Plasmodium berghei PBANKA_1103000 serine/arginine-rich splicing factor 12, putative

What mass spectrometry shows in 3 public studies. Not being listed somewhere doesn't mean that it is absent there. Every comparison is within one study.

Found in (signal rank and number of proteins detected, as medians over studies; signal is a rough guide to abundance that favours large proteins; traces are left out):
* schizonts | no. 560 of 1800 (1 study)
* zygotes | no. 470 of 1200 (1 study)

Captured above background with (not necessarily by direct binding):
* anti-RFP pull-downs from Plasmodium berghei ANKA schizonts | mCherry-PP1c pull-down vs wild-type control pull-down | 3.2-fold (n=5)